Title: PRT1 – Eukaryotic translation initiation factor 3 subunit B, Saccharomyces cerevisiae [P06103]

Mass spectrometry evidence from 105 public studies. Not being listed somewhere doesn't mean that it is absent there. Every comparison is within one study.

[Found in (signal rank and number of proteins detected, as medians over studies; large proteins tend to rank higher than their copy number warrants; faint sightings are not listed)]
cultured cells  no. 330 of 2800 (91 studies, middle half 250 to 450)
colonies  no. 570 of 2500 (1 study)
meiotic cells  no. 620 of 2600 (1 study)

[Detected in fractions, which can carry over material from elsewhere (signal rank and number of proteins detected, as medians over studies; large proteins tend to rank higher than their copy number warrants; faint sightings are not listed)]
cultured cells, crude membranes  no. 130 of 3500 (1 study)
cultured cells, polysome fraction F2 (disomes)  no. 79 of 920 (1 study)
cultured cells, polysome fraction F3  no. 88 of 840 (1 study)
cultured cells, ribosomes  no. 130 of 1900 (1 study)
cultured cells, polysome fraction F4  no. 90 of 810 (1 study)
cultured cells, insoluble fraction  no. 180 of 3000 (2 studies)
cultured cells, 78,000 g pellet  no. 180 of 2800 (1 study)
cultured cells, heavy polysome fraction F5  no. 94 of 680 (1 study)
cultured cells, chromatin  no. 250 of 4300 (2 studies, 240 to 260)
cultured cells, monosome fraction F1  no. 130 of 1000 (1 study)
cultured cells, size-exclusion fraction 5 (high molecular weight)  no. 110 of 610 (1 study)
cultured cells, size-exclusion fraction 6 (high molecular weight)  no. 100 of 580 (1 study)
cultured cells, ER membranes, Rtn1 immunoisolation  no. 250 of 2300 (1 study)
cultured cells, 24,000 g pellet  no. 340 of 3400 (1 study)
cultured cells, ER membranes, Elo3 immunoisolation  no. 280 of 2100 (1 study)
cultured cells, carbonate-washed membranes  no. 360 of 2900 (1 study)
cultured cells, cytosol  no. 340 of 2600 (1 study)
cultured cells, soluble fraction  no. 370 of 2700 (3 studies, 260 to 490)
cultured cells, nucleus  no. 500 of 3400 (2 studies, 380 to 630)
cultured cells, 12,000 g pellet  no. 560 of 3600 (1 study)
cultured cells, 1,000 g pellet  no. 620 of 3900 (1 study)
cultured cells, 3,000 g pellet  no. 770 of 3900 (1 study)
cultured cells, mitochondria  no. 680 of 3000 (1 study)
cultured cells, 6,000 g pellet  no. 900 of 4000 (1 study)

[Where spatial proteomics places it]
cytosol  yeast cells

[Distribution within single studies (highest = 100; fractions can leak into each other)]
fractions of cultured cells: crude membranes 100, whole 73, ER membranes, Rtn1 immunoisolation 56, carbonate-washed membranes 54
fractions of cultured cells: 78,000 g pellet 100, cytosol 43, 24,000 g pellet 36, 1,000 g pellet 26, down to 6,000 g pellet 16

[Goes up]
Saccharomyces cerevisiae W303-derived yeast cells | atg13 deletion vs wild type, both under nitrogen starvation | 1.5× (n=3)

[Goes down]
wild-type Saccharomyces cerevisiae cells grown in SCD medium | tunicamycin (4 h) vs untreated | 1.7× (n=4)
soluble fraction of Saccharomyces cerevisiae cultures | 46 °C for 10 min vs 25 °C | 7.3× (n=3)
soluble fraction of Saccharomyces cerevisiae cultures | 46 °C for 30 min vs 25 °C | quantified only in 25 °C (n=3)
Saccharomyces cerevisiae cells | 42 °C for 60 min vs 25 °C, Hsf1-depleted Msn2/4-deleted cells | 1.9× (n=3)
Saccharomyces cerevisiae cells | Hsf1 depletion with Msn2/Msn4 deletion vs wild type, at 42 °C for 60 min | 1.8× (n=3)
haploid Saccharomyces cerevisiae cells grown in SCD medium | prior heat shock vs no heat shock, 1 h glucose starvation | 1.6× (n=4)

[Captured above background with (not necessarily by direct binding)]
TAP-tag purifications from Saccharomyces cerevisiae cells vs total protein extract of Saccharomyces cerevisiae cells | Dhh1-TAP pull-down vs total extract | 2.3× (n=3)
anti-FLAG pull-downs from Saccharomyces cerevisiae cells | Taf2-Flag pull-down vs untagged strain | 2.1× (n=3)
anti-c-Myc pull-downs from Saccharomyces cerevisiae cells treated with cycloheximide | Stm1 pull-down vs GFP control pull-down | quantified only in Stm1 full-length (n=3)
anti-c-Myc pull-downs from Saccharomyces cerevisiae cells treated with cycloheximide | Stm1 deltaIDR pull-down vs GFP control pull-down | quantified only in Stm1 deltaIDR (n=3)
anti-GFP pull-downs from phosphate-starved Saccharomyces cerevisiae cells | GFP-Atg11 pull-down vs GFP alone | 68× (n=4)
anti-V5 pull-downs of V5-Pdr3 from W303 yeast cells vs anti-V5 pull-downs from W303 yeast cells (no V5 tag control) | V5-Pdr3 pull-down vs untagged control, both under import stress | 2.1× (n=2)

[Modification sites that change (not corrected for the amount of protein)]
S61 phosphorylation (P06103): Saccharomyces cerevisiae BY4741 cells | starvation vs exponential growth | 4.3× lower (n=2)
S666 phosphorylation (P06103): Saccharomyces cerevisiae cells grown in synthetic dextrose complete medium | rapamycin for 1 h vs untreated, in npr1 deletion cells | 3.8× lower (n=3)